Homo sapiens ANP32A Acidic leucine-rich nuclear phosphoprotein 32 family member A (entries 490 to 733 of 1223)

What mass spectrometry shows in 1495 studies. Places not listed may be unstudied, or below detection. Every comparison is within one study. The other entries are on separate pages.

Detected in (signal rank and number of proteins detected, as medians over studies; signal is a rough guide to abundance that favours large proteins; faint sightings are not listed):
- EGI-1 cells — rank 720 of 5800 (1 study)
- HSC-6 cells — rank 540 of 3200 (1 study)
- tumor — rank 740 of 6200 (1 study)
- hepatocyte-like cells — rank 540 of 3300 (1 study)
- exocrine pancreas — rank 720 of 5800 (2 studies, 420 to 1000)
- ileum — rank 560 of 3500 (1 study)
- ovary — rank 570 of 3600 (2 studies, 380 to 760)
- outer foreskin — rank 230 of 600 (1 study)
- nasal secretions — rank 360 of 1400 (1 study)
- trophectoderm-like cells — rank 890 of 8600 (1 study)
- CD4+ CAR-T cells — rank 680 of 5100 (1 study)
- PNT1A cells — rank 700 of 5300 (1 study)
- leukocytes — rank 280 of 880 (1 study)
- giant cell tumor of bone cells — rank 800 of 7000 (1 study)
- Caco-2 cells — rank 670 of 4900 (6 studies, 390 to 1200)
- HFFF2 cells (Homo sapiens with Human betaherpesvirus 5) — rank 790 of 6800 (1 study)
- U1 cells (Homo sapiens with Human immunodeficiency virus 1) — rank 780 of 6400 (1 study)
- maternal-fetal contact region — rank 340 of 1200 (1 study)
- HepAD38 cells — rank 640 of 4400 (1 study)
- KM12 cells — rank 720 of 5500 (2 studies, 390 to 1000)
- BT40 cells — rank 660 of 4600 (1 study)
- lung airway cells — rank 380 of 1500 (1 study)
- SUIT-2 cells — rank 490 of 2500 (1 study)
- SiHa cells — rank 370 of 1400 (1 study)
- iPSC-derived microglia — rank 680 of 4800 (4 studies, 340 to 900)
- lung tumor — rank 680 of 4700 (5 studies, 370 to 900)
- NCI-H660 cells — rank 970 of 9500 (1 study)
- keratinocytes — rank 630 of 4000 (5 studies, 340 to 810)
- liver microtissues — rank 360 of 1300 (1 study)
- anterior lens capsule — rank 740 of 5500 (1 study)
- UPMM3 cells — rank 570 of 3200 (1 study)
- oral squamous cell carcinoma — rank 680 of 4600 (1 study)
- esophagus — rank 770 of 5800 (3 studies, 690 to 900)
- cortex-derived Silk-Ovarioids — rank 240 of 580 (1 study)
- C-28/I2 cells — rank 630 of 3800 (1 study)
- CHLA-266 cells — rank 530 of 2700 (1 study)
- medulla-derived Silk-Ovarioids — rank 250 of 580 (1 study)
- HCCLM3 cells — rank 780 of 5800 (1 study)
- bladder cancer cell lines — rank 710 of 4900 (1 study)
- synovial fibroblasts — rank 650 of 4100 (2 studies, 450 to 860)
- HBEC3-KT cells — rank 700 of 4600 (1 study)
- colorectal cancer organoids — rank 700 of 4600 (4 studies, 560 to 1900)
- AC16 cells (Homo sapiens with Severe acute respiratory syndrome coronavirus 2) — rank 680 of 4400 (1 study)
- SW48 cells — rank 600 of 3400 (1 study)
- astrocytes (Homo sapiens with Human immunodeficiency virus 1 with Severe acute respiratory syndrome coronavirus 2) — rank 770 of 5600 (1 study)
- alveolar type 2 epithelial cells — rank 530 of 2600 (1 study)
- hTERT RPE-1 cells — rank 880 of 7100 (3 studies, 730 to 1800)
- BJ fibroblasts — rank 520 of 2500 (1 study)
- triple-negative breast cancer cells — rank 500 of 2300 (1 study)
- bone marrow mesenchymal stromal cells — rank 730 of 4800 (2 studies, 670 to 780)
- placental villi — rank 590 of 3200 (1 study)
- iPSC-derived cardioids — rank 710 of 4600 (1 study)
- interventricular septum — rank 770 of 5400 (1 study)
- exocrine pancreas parenchyma — rank 520 of 2500 (1 study)
- kidney tubules — rank 740 of 5000 (1 study)
- A-498 cells — rank 910 of 7400 (1 study)
- A1847 cells — rank 700 of 4400 (1 study)
- gingival crevicular fluid (Homo sapiens with microbial community) — rank 520 of 2500 (1 study)
- THP-1 macrophages (Homo sapiens with Vaccinia virus) — rank 910 of 7200 (1 study)
- SCC13 cells — rank 710 of 4400 (1 study)
- HFFF2 cells — rank 880 of 6700 (1 study)
- retinal pigment epithelium — rank 920 of 7100 (1 study)
- myoblasts — rank 560 of 2700 (2 studies, 300 to 820)
- SF188 cells — rank 580 of 2800 (1 study)
- mesenchymal stem cells — rank 870 of 6300 (3 studies, 610 to 1200)
- HaCaT cells (Homo sapiens with Human alphaherpesvirus 1) — rank 840 of 5800 (1 study)
- colon organoids — rank 640 of 3300 (3 studies, 300 to 850)
- intermediate monocytes — rank 710 of 4100 (1 study)
- naive pluripotent stem cells — rank 720 of 4300 (1 study)
- skin — rank 620 of 3200 (10 studies, middle half 450 to 670)
- brain — rank 780 of 4900 (4 studies, 460 to 960)
- ascending colon — rank 530 of 2300 (1 study)
- pancreatic ductal adenocarcinoma cells — rank 420 of 1400 (1 study)
- kidney — rank 610 of 3000 (7 studies, 320 to 1300)
- skeletal muscle organoids — rank 340 of 920 (1 study)
- endometrial organoids — rank 360 of 1100 (1 study)
- pancreatic stellate cells — rank 570 of 2600 (2 studies, 510 to 640)
- MD55A3 cells — rank 980 of 7700 (1 study)
- iPSC-derived neural cells — rank 1000 of 8300 (1 study)
- liver — rank 780 of 4700 (20 studies, middle half 620 to 1200)
- left ventricle — rank 860 of 5600 (4 studies, 440 to 1100)
- bronchoalveolar lavage fluid — rank 500 of 1900 (4 studies, 330 to 1600)
- colon goblet cells — rank 940 of 6800 (1 study)
- HFF-1 cells — rank 790 of 4700 (4 studies, 490 to 1000)
- BJ-5ta cells — rank 920 of 6400 (1 study)
- glioblastoma cells — rank 700 of 3600 (7 studies, 95 to 2100)
- OE33 cells — rank 780 of 4600 (2 studies, 350 to 1200)
- breast — rank 760 of 4200 (4 studies, 660 to 1300)
- 3D intestinal model (Homo sapiens with Entamoeba histolytica) — rank 410 of 1200 (1 study)
- 2102Ep cells — rank 660 of 3200 (1 study)
- HSMM-C3 cells — rank 750 of 4100 (1 study)
- lateral ganglionic eminence — rank 330 of 770 (1 study)
- hematopoietic stem cells — rank 700 of 3500 (1 study)
- honeycomb cyst airway — rank 700 of 3500 (1 study)
- MRC-5 cells — rank 810 of 4700 (2 studies, 730 to 900)
- astrocytes (Homo sapiens with Severe acute respiratory syndrome coronavirus 2) — rank 890 of 5600 (1 study)
- 786-O cells — rank 480 of 1600 (1 study)
- cerebellar cortex — rank 400 of 1100 (2 studies, 350 to 460)
- iPSC-derived astrocytes — rank 980 of 6800 (4 studies, 590 to 1000)
- placenta barrier model — rank 1000 of 7000 (1 study)
- HFF-1 cells (Homo sapiens with Monkeypox virus) — rank 660 of 3000 (1 study)
- adipose-derived stem cells — rank 670 of 3100 (1 study)
- upper respiratory tract swabs (Homo sapiens with Severe acute respiratory syndrome coronavirus 2) — rank 420 of 1200 (1 study)
- urothelial tumor cells — rank 740 of 3700 (1 study)
- uterine fluid — rank 600 of 2400 (1 study)
- spleen — rank 690 of 3200 (1 study)
- adrenal gland — rank 960 of 6300 (3 studies, 890 to 1600)
- hippocampal graft (Homo sapiens with Mus musculus) — rank 1100 of 7600 (1 study)
- A549 cells (Homo sapiens with Human adenovirus C serotype 5) — rank 920 of 5600 (1 study)
- NB1 cells — rank 1100 of 8300 (2 studies, 370 to 1900)
- RH36 cells — rank 800 of 4300 (1 study)
- colon submucosa/wall — rank 680 of 3000 (1 study)
- bronchial epithelial cells — rank 910 of 5500 (1 study)
- coronary artery smooth muscle cells — rank 740 of 3600 (2 studies, 740 to 750)
- prefrontal cortex — rank 890 of 5100 (2 studies, 470 to 1300)
- NCI-H1975 cells — rank 920 of 5500 (2 studies, 360 to 1500)
- adrenal medulla — rank 620 of 2400 (1 study)
- striatum — rank 360 of 840 (1 study)
- NCM460 cells — rank 460 of 1300 (1 study)
- hepatocytes — rank 740 of 3500 (7 studies, 590 to 1600)
- granulosa cells — rank 790 of 4000 (4 studies, 710 to 840)
- meibomian gland carcinoma cells — rank 770 of 3800 (1 study)
- MRC-5 cells (Homo sapiens with Simian adenovirus Y25 with Severe acute respiratory syndrome coronavirus 2) — rank 980 of 5900 (1 study)
- right atrium — rank 920 of 5200 (2 studies, 910 to 940)
- dorsal subventricular zone — rank 360 of 770 (1 study)
- foreskin fibroblasts — rank 700 of 3000 (3 studies, 650 to 1700)
- glioblastoma tumor — rank 720 of 3100 (1 study)
- NCI-H1568 cells — rank 1100 of 7200 (1 study)
- A673 cells — rank 1000 of 5900 (2 studies, 920 to 1100)
- motor cortex — rank 720 of 3000 (1 study)
- Caki-1 cells — rank 540 of 1700 (2 studies, 330 to 760)
- cardiac microtissue — rank 750 of 3300 (1 study)
- SK-MEL-28 cells — rank 1100 of 7000 (2 studies, 1000 to 1200)
- high-grade glioma — rank 780 of 3500 (2 studies, 580 to 970)
- 3D intestinal model — rank 430 of 1100 (1 study)
- cerebral cortex — rank 980 of 5500 (5 studies, 290 to 1800)
- metastatic tumor — rank 610 of 2100 (1 study)
- infrarenal aorta — rank 640 of 2300 (1 study)
- placental villi (Homo sapiens with Zika virus) — rank 760 of 3200 (1 study)
- germinal vesicle oocytes — rank 1000 of 6000 (1 study)
- bronchial epithelial cells (Homo sapiens with Severe acute respiratory syndrome coronavirus 2) — rank 980 of 5400 (1 study)
- 2-cell embryo — rank 1000 of 6100 (1 study)
- pancreatic stroma — rank 600 of 2000 (1 study)
- bronchial epithelial cells (Homo sapiens with Severe acute respiratory syndrome-related coronavirus) — rank 990 of 5400 (1 study)
- pericytes — rank 1100 of 6500 (1 study)
- macrophages — rank 820 of 3600 (2 studies, 540 to 1100)
- dermal fibroblasts — rank 990 of 5300 (10 studies, middle half 930 to 1200)
- diffuse intrinsic pontine glioma cells — rank 700 of 2600 (1 study)
- internal thoracic artery endothelial cells — rank 750 of 3000 (1 study)
- T24 cells — rank 750 of 3000 (3 studies, 730 to 1500)
- tear fluid and conjunctival cells — rank 450 of 1100 (1 study)
- Tig120 fibroblasts — rank 810 of 3500 (1 study)
- transplanted colon organoids — rank 940 of 4700 (1 study)
- myoblasts (Homo sapiens with Zika virus) — rank 790 of 3300 (1 study)
- prostate tumor xenograft — rank 540 of 1500 (1 study)
- fibroblasts (Homo sapiens with human cytomegalovirus) — rank 1100 of 6600 (1 study)
- MO3.13 cells — rank 710 of 2600 (2 studies, 400 to 1000)
- lung microvascular endothelial cells — rank 950 of 4600 (1 study)
- hippocampus — rank 910 of 4100 (4 studies, 820 to 1500)
- NCI-H1650 cells — rank 820 of 3300 (1 study)
- olfactory bulb — rank 780 of 3000 (2 studies, 650 to 910)
- HCC827 cells — rank 960 of 4500 (2 studies, 440 to 1500)
- right atrial appendage — rank 900 of 3900 (1 study)
- melanoma tumor — rank 750 of 2700 (1 study)
- cancer cell lines — rank 1200 of 6900 (2 studies, 620 to 1800)
- thrombus — rank 700 of 2300 (1 study)
- urothelial tumoroids — rank 900 of 3800 (1 study)
- ocular surface — rank 580 of 1600 (1 study)
- occipital cortex — rank 900 of 3800 (1 study)
- medial ganglionic eminence — rank 400 of 760 (1 study)
- pelvis bone marrow — rank 1100 of 5500 (1 study)
- epidermis — rank 700 of 2200 (2 studies, 340 to 1100)
- KM12L4a cells — rank 1100 of 5600 (1 study)
- B cells — rank 790 of 2900 (3 studies, 49 to 1300)
- kidney cortex — rank 820 of 3100 (3 studies, 240 to 1100)
- UMRC-2 cells — rank 730 of 2400 (1 study)
- paraganglioma — rank 870 of 3500 (1 study)
- visceral adipose tissue — rank 710 of 2300 (3 studies, 460 to 1200)
- lymph node — rank 670 of 2000 (1 study)
- type 1 skeletal muscle fibers — rank 650 of 1900 (1 study)
- GP2d cells — rank 1200 of 6200 (1 study)
- Huh7 cells (Homo sapiens with SARS coronavirus) — rank 1200 of 6500 (1 study)
- meningioma — rank 600 of 1600 (2 studies, 440 to 760)
- iPSC-derived cortical neurons — rank 1100 of 5500 (2 studies, 170 to 2000)
- HFF-1 cells (Homo sapiens with Human betaherpesvirus 5) — rank 1100 of 5100 (1 study)
- saliva — rank 440 of 860 (2 studies, 290 to 600)
- drain fluid — rank 580 of 1500 (1 study)
- liver spheroids — rank 1200 of 5900 (1 study)
- left atrium — rank 1100 of 5300 (1 study)
- hepatocyte spheroids — rank 870 of 3200 (3 studies, 680 to 1200)
- chorionic villus — rank 400 of 680 (1 study)
- CuFi-5 cells — rank 940 of 3700 (1 study)
- HLE-B3 cells — rank 1100 of 4600 (1 study)
- OMM2.3 cells — rank 910 of 3300 (1 study)
- KYSE-270 cells — rank 1400 of 8300 (1 study)
- BT-474 cells — rank 1200 of 5800 (4 studies, 160 to 3000)
- gingival fibroblasts (Homo sapiens with Human alphaherpesvirus 1) — rank 1200 of 5200 (1 study)
- pancreas — rank 950 of 3600 (6 studies, 260 to 1400)
- iPSC-derived skeletal muscle cells — rank 550 of 1200 (1 study)
- urothelial cells — rank 1400 of 7500 (1 study)
- anus — rank 820 of 2600 (1 study)
- dorsolateral prefrontal cortex — rank 870 of 2800 (1 study)
- urothelial cells (Homo sapiens with BK polyomavirus) — rank 1400 of 7500 (1 study)
- tear fluid — rank 850 of 2700 (6 studies, 720 to 1600)
- distal colon — rank 650 of 1600 (1 study)
- skin fibroblasts — rank 1000 of 4100 (9 studies, middle half 590 to 1200)
- WM-266-4 cells — rank 820 of 2500 (1 study)
- MDA-MB-468 cells — rank 1300 of 6200 (4 studies, 510 to 3400)
- cerebellar white matter — rank 490 of 890 (1 study)
- proximal colon — rank 660 of 1600 (1 study)
- NCI-H292 cells — rank 750 of 2000 (1 study)
- OKF6/TERT1 cells — rank 1100 of 4100 (1 study)
- fibroblastic foci — rank 870 of 2700 (1 study)
- right ventricle myocardium — rank 860 of 2600 (1 study)
- olfactory neuroepithelial cells — rank 920 of 2900 (1 study)
- BT-549 cells — rank 1300 of 5900 (4 studies, 590 to 2700)
- dental pulp stem cells — rank 1100 of 4400 (1 study)
- gastric tumor tissue — rank 660 of 1500 (1 study)
- bone marrow mesenchymal stem cells — rank 1300 of 5500 (2 studies, 880 to 1700)
- terminal ileum — rank 670 of 1500 (1 study)
- Hep3B2.1-7 cells — rank 1400 of 6600 (1 study)
- menstrual blood-derived mesenchymal stem cells — rank 620 of 1300 (1 study)
- brainstem — rank 1100 of 4000 (1 study)
- red blood cells — rank 500 of 840 (1 study)
- subcutaneous adipose tissue — rank 960 of 3100 (4 studies, 460 to 2400)
- imBMEP-A cells — rank 1000 of 3500 (1 study)
- glioblastoma stem cells — rank 1000 of 3400 (1 study)
- organotypic epidermis — rank 1400 of 6700 (1 study)
- H292 cells — rank 720 of 1700 (1 study)
- OSU-CLL cells — rank 510 of 840 (1 study)
- SNU-C5 cells (Homo sapiens with Escherichia coli) — rank 1700 of 9100 (1 study)
- PEO1 cells — rank 1400 of 6300 (1 study)
- tubulointerstitium — rank 640 of 1300 (1 study)
- medulla oblongata — rank 970 of 2900 (1 study)
- SNU-C5 cells — rank 1600 of 8000 (1 study)
- hepatic stellate cells — rank 1400 of 6400 (1 study)
- breast cell lines — rank 880 of 2300 (1 study)
- fibroblasts (Homo sapiens with Human betaherpesvirus 5) — rank 1500 of 6900 (1 study)
- entorhinal cortex — rank 1300 of 4800 (1 study)
- bone marrow stromal stem cells — rank 1100 of 3700 (1 study)
- femoral artery — rank 1100 of 3600 (1 study)
- iris — rank 970 of 2800 (1 study)
- mammary epithelial and breast cancer cell lines — rank 1200 of 4300 (1 study)
- MCF7 and T47D cells — rank 1600 of 7400 (1 study)